== Ccnk, Cyclin-K in Mus musculus ==

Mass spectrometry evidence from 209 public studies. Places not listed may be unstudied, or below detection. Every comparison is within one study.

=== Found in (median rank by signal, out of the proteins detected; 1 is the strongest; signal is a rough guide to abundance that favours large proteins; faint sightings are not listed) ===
* KP-1 cells | rank 940 of 3600 (1 study)
* marginal zone B cells | rank 1200 of 4900 (1 study)
* splenic marginal zone B cells | rank 1200 of 4900 (1 study)
* KPK cells | rank 1100 of 3700 (1 study)
* fetal liver HSPCs | rank 1100 of 3800 (1 study)
* activated splenocytes | rank 1400 of 5000 (1 study)
* spleen B cells | rank 1700 of 5900 (2 studies, 1500 to 1900)
* activated B cells | rank 2100 of 7800 (2 studies, 1300 to 2900)
* Hepa 1-6 cells | rank 1900 of 6100 (2 studies, 1200 to 2500)
* intestinal epithelial cells | rank 2100 of 7300 (1 study)
* spinal cord stem cell cultures | rank 2300 of 7700 (1 study)
* MIN6 cells | rank 2500 of 8300 (1 study)
* embryo head | rank 2500 of 7400 (1 study)
* B16-F10 cells | rank 2500 of 7400 (1 study)
* pre-B cells | rank 1600 of 3100 (1 study)
* mIMCD3 cells | rank 2200 of 5400 (1 study)
* somites | rank 2600 of 7500 (1 study)
* spermatocytes | rank 2600 of 7000 (1 study)
* lung neutrophils | rank 2000 of 4200 (1 study)
* lymph node T cells | rank 2600 of 7000 (1 study)
* neural stem cells | rank 2400 of 6000 (2 studies, 1600 to 3300)
* posterior presomitic mesoderm | rank 2700 of 7400 (1 study)
* anterior presomitic mesoderm | rank 2700 of 7500 (1 study)
* Pfa1 cells | rank 2000 of 4100 (1 study)
* embryonic stem cells | rank 2600 of 6100 (13 studies, middle half 2200 to 3100)
* round spermatids | rank 2600 of 6100 (2 studies, 2300 to 2800)
* lung tumor | rank 2200 of 4400 (1 study)
* Th17 cells | rank 2600 of 6000 (1 study)
* microglia | rank 2800 of 7000 (5 studies, 2200 to 3700)
* colon epithelium (Mus musculus with Citrobacter rodentium) | rank 2600 of 6300 (1 study)
* thymus | rank 3000 of 7900 (2 studies, 2900 to 3100)
* bone marrow neutrophils | rank 2200 of 4200 (1 study)
* B cells | rank 2800 of 6800 (2 studies, 2100 to 3500)
* spinal cord macrophages | rank 3200 of 8400 (1 study)
* NIH-3T3 cells | rank 2900 of 6800 (2 studies, 2700 to 3000)
* CD8+ T cells | rank 2900 of 6700 (11 studies, middle half 2500 to 3100)
* AML cells | rank 2600 of 5600 (1 study)
* natural killer cells | rank 2400 of 4600 (1 study)
* LM3 cells | rank 2700 of 5800 (1 study)
* head | rank 2700 of 5800 (1 study)
* T-cell blasts | rank 2300 of 4100 (1 study)
* bone marrow pro/pre-B cells | rank 2300 of 4200 (1 study)
* retinal progenitor cells | rank 2500 of 4700 (1 study)
* retina | rank 2800 of 5900 (4 studies, 2600 to 3200)
* forearm bone | rank 2900 of 6400 (1 study)
* colon epithelial cells | rank 3000 of 6800 (3 studies, 2800 to 3800)
* spermatogonia | rank 2800 of 5900 (2 studies, 2700 to 3000)
* MutuDC cells | rank 3000 of 6400 (1 study)
* γδT17 cells | rank 2900 of 6100 (1 study)
* BV-2 cells | rank 3000 of 6200 (3 studies, 2800 to 4000)
* Ba/F3 cells | rank 2800 of 5300 (2 studies, 2700 to 2900)
* muscle stem cells | rank 3200 of 6900 (1 study)
* spleen | rank 3500 of 8200 (6 studies, 2300 to 4600)
* lineage-negative bone marrow cells | rank 2500 of 4000 (1 study)
* primary neurons | rank 3800 of 9200 (1 study)
* calvaria | rank 2700 of 4600 (1 study)
* cerebellum | rank 3100 of 6000 (1 study)
* embryonic fibroblasts | rank 3300 of 6800 (14 studies, middle half 2800 to 4000)
* blood progenitor cells | rank 3600 of 8300 (1 study)
* embryonic cerebral cortex | rank 3200 of 6200 (2 studies, 2600 to 3700)
* blastocyst | rank 2900 of 5100 (2 studies, 2800 to 2900)
* CD4+ T cells | rank 3300 of 6600 (6 studies, 2200 to 3700)
* cortical neurons | rank 3100 of 6000 (3 studies, 2900 to 5200)
* cytotoxic T cells | rank 3300 of 6600 (5 studies, 3000 to 4100)
* Hoxb8 progenitor cells | rank 2800 of 4800 (1 study)
* cardiac outflow tract | rank 3300 of 6200 (1 study)
* pancreatic cancer organoids | rank 3000 of 5100 (1 study)
* spinal cord neural stem cells | rank 3100 of 5400 (1 study)
* immortalized bone marrow-derived macrophages | rank 3100 of 5400 (2 studies, 2500 to 3600)
* pelvis | rank 3300 of 6100 (1 study)
* testis | rank 3700 of 7800 (4 studies, 2100 to 5200)
* primary myoblasts | rank 2700 of 4100 (1 study)
* hepatoma cells | rank 4000 of 8600 (1 study)
* ileum | rank 3300 of 6100 (1 study)
* blood myeloid cells | rank 3300 of 6000 (1 study)
* femur | rank 3400 of 6200 (1 study)
* naive CD8+ T cells | rank 2900 of 4700 (2 studies, 2400 to 3500)
* pancreatic epithelial cells | rank 3200 of 5400 (1 study)
* MEF cells | rank 3100 of 5100 (1 study)
* T cells | rank 3600 of 6800 (2 studies, 3400 to 3900)
* Neuro-2a cells | rank 3800 of 7200 (2 studies, 3300 to 4300)
* ovary | rank 3700 of 6900 (2 studies, 3100 to 4200)
* colon | rank 4400 of 9400 (2 studies, 3100 to 5600)
* bEnd.3 cells | rank 3400 of 5600 (1 study)
* LLC cells | rank 3300 of 5500 (1 study)
* immortalized macrophages | rank 3200 of 4900 (1 study)
* cultured microglia | rank 3800 of 7000 (1 study)
* neocortex | rank 3300 of 5100 (1 study)
* forebrain excitatory neurons | rank 3100 of 4700 (1 study)
* ML-1 cells | rank 3900 of 7000 (1 study)
* neural retina | rank 3700 of 6200 (2 studies, 3100 to 4300)
* hematopoietic progenitor cells | rank 3800 of 6600 (1 study)
* Th2 cells | rank 4000 of 7200 (2 studies, 3200 to 4800)
* E0771 cells | rank 3700 of 6000 (1 study)
* fibroblasts | rank 4200 of 7900 (1 study)
* pancreatic cancer cells | rank 4000 of 7100 (1 study)
* RAW264.7 cells | rank 3600 of 5700 (2 studies, 3200 to 4000)
* distal colon | rank 3700 of 6000 (1 study)
* proximal colon | rank 3700 of 5900 (1 study)
* peritoneal macrophages | rank 4000 of 6800 (1 study)
* lung fibroblasts | rank 4100 of 7100 (1 study)
* J774A.1 cells | rank 3800 of 5900 (1 study)
* IMG microglial cells | rank 4300 of 7700 (2 studies, 4000 to 4700)
* C2C12 cells | rank 4200 of 7200 (1 study)
* small cell lung cancer cells | rank 3700 of 5700 (1 study)
* kidney | rank 4800 of 9400 (2 studies, 3600 to 6100)
* astrocytes | rank 4000 of 6200 (1 study)
* BMA3.1A7 cells | rank 3700 of 5500 (1 study)
* hippocampus | rank 4100 of 6600 (1 study)
* stomach | rank 4500 of 8000 (2 studies, 3900 to 5200)
* preosteoclasts | rank 3800 of 5600 (1 study)
* pancreatic islets | rank 4300 of 7200 (2 studies, 3900 to 4700)
* CGR8 cells | rank 3900 of 6000 (1 study)
* lung adenocarcinoma cells | rank 3800 of 5500 (1 study)
* bone marrow inflammatory monocytes | rank 4200 of 6700 (1 study)
* B16 cells | rank 3900 of 5600 (1 study)
* liver | rank 4500 of 7400 (14 studies, middle half 4100 to 4800)
* bone marrow-derived macrophages | rank 4200 of 6300 (3 studies, 4000 to 4600)
* pluripotent stem cells | rank 4500 of 7000 (1 study)
* intestine | rank 4800 of 7800 (2 studies, 4600 to 5000)
* brain | rank 5200 of 8300 (3 studies, 4600 to 7300)
* lung | rank 5300 of 8800 (4 studies, 4500 to 5700)
* cerebral cortex | rank 5000 of 7800 (2 studies, 4100 to 5900)
* glomeruli | rank 5800 of 9700 (1 study)
* forebrain | rank 5200 of 7600 (1 study)
* kidney glomerulus | rank 5800 of 8800 (1 study)
* striatum | rank 6100 of 8800 (1 study)

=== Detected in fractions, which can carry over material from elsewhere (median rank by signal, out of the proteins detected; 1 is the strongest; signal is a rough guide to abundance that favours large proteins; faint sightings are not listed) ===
* embryonic stem cells, nuclear extract | rank 840 of 3800 (1 study)
* pluripotent stem cells, chromatin | rank 1300 of 5600 (1 study)
* embryonic stem cells, chromatin | rank 1000 of 3500 (3 studies, 600 to 1600)
* embryonic stem cells, nucleus | rank 1400 of 6700 (1 study)
* early differentiated embryonic stem cells, chromatin | rank 1200 of 4200 (1 study)
* C2C12 cells, nucleus | rank 1500 of 5800 (1 study)

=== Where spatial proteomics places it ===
* nucleus, non-chromatin | E14TG2a cells

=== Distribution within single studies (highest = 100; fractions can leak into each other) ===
* blastocyst 100, morula 91, 4-cell embryo 72, 8-cell embryo 58, down to late 2-cell embryo 28
* microglia 100, BV-2 cells 50, cultured microglia 45
* liver 100, kidney 53, brain 33

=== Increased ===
* blastocyst vs full-grown oocyte — blastocysts from C57BL/6J female x PWK/PhJ male mice, cultured in vitro from 8-cell embryos vs full-grown oocytes of C57BL/6J female mice — quantified only in Blastocyst (n=2)
* ZNG1 mutant vs wild type, both with Beng50 — cultured mouse cells with mutant ZNG1 vs cultured mouse cells with wild-type ZNG1 — 1.7× (n=4)
* spared nerve injury vs sham surgery, 14 days after — sciatic nerve of 4-week-old male mice — 1.7× (n=6)

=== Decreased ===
* TLR9 ligand added vs none, in wild-type B cells stimulated with anti-IgM and anti-CD40 — splenic CD23+ B cells from mice, purified and stimulated in vitro — 1.4× (n=4)
* TLR9 ligand added vs none, in Rock1 knockout B cells stimulated with anti-IgM and anti-CD40 — splenic CD23+ B cells from mice, purified and stimulated in vitro — 1.3× (n=4)
* 4 weeks vs 1 week of age — brain of C57BL/6J mice — 1.8× (n=9)
* Pam3CSK4 priming then transfected Kdo2-lipid A vs untreated — immortalized bone-marrow-derived macrophages from mice — 2.4× (n=3)
* Pam3CSK4 priming then transfected lipid IVa vs untreated — immortalized bone-marrow-derived macrophages from mice — 1.8× (n=3)
* 4 weeks vs 1 week of age — kidney of C57BL/6J mice — 1.8× (n=10)
* old (24 months) vs young (3 months) — whole lung of C57BL/6 mice — quantified only in young (n=4)
* IL-4 and IL-33 vs untreated — cultured primary mouse mast cells — 1.7× (n=4)
* postnatal day 10 vs day 5 — oocytes isolated from mouse ovaries — 1.7× (n=6)
* spared nerve injury vs sham surgery, 7 days after — sciatic nerve of 12-week-old male mice — 1.7× (n=6)

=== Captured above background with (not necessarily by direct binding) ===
* 10 µM sterculic acid vs vehicle, both after 100 ng/mL LPS for 24 h — streptavidin pull-downs of biotin-tetrazine clicked proteins from mouse DC2.4 dendritic cells — 2.4× (n=3)
* TRF2 ChIP vs IgG ChIP — ChIP pull-downs of crosslinked chromatin from mouse liver — quantified only in TRF2 ChIP (n=4)
* Biotin-pd7SK pull-down vs scrambled Biotin-scr control — streptavidin pull-downs with biotinylated RNA oligonucleotides from lysate of mouse NSC-34 cells — quantified only in 7SK pull-down (n=3)

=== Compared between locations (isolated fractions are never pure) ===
* kidney vs liver, ZT4 — Mus musculus nuclear extract — 2× lower (n=3)
* kidney vs liver, ZT7 — Mus musculus nuclear extract — 1.9× lower (n=3)
* liver vs brain — Mus musculus — 3× higher (n=2)
* lung vs liver, ZT7 — Mus musculus nuclear extract — 1.7× lower (n=3)
* nucleus vs cytosol — mouse neural stem cells — 1.8× lower (n=4)

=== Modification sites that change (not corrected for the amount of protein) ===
* S329 phosphorylation (O88874): JAK2 V617F vs wild-type JAK2, both untreated — mouse Ba/F3 pro-B cells expressing JAK2 — 1.8× lower (n=4)
* S329 phosphorylation (O88874): Ybx1 shRNA knockdown vs non-targeting shRNA — mouse Ba/F3 pro-B cells expressing JAK2 V617F — 1.7× higher (n=4)
* S341 phosphorylation (O88874): Ybx1 shRNA knockdown vs non-targeting shRNA — mouse Ba/F3 pro-B cells expressing JAK2 V617F — 1.6× lower (n=4)
* S341 phosphorylation (O88874): 32 °C vs 37 °C, both in 350 mOsm/l medium — quiescent primary lung fibroblasts from mice, grown to confluence in culture — 1.6× lower (n=2)
* S9 phosphorylation (O88874): dexamethasone vs untreated, both insulin-stimulated — mouse 3T3-L1 adipocytes differentiated in culture — 1.9× lower (n=4)
* S9 phosphorylation (O88874): dexamethasone vs untreated, both unstimulated — mouse 3T3-L1 adipocytes differentiated in culture — 1.5× lower (n=4)